NUCL2 Nucleolin 2, Arabidopsis thaliana

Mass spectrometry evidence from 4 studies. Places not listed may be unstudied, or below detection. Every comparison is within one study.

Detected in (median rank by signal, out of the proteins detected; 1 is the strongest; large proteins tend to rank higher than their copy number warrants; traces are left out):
• cell suspension culture [#1400 of 4800 (1 study)]
• cultured cells [#1700 of 3100 (2 studies, 1500 to 1800)]

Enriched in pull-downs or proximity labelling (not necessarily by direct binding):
• pull-downs with beads from nucleoplasmic protein extract of Arabidopsis thaliana | AtGRP7 RNA-bait pull-down vs empty beads | 3.3x (n=4)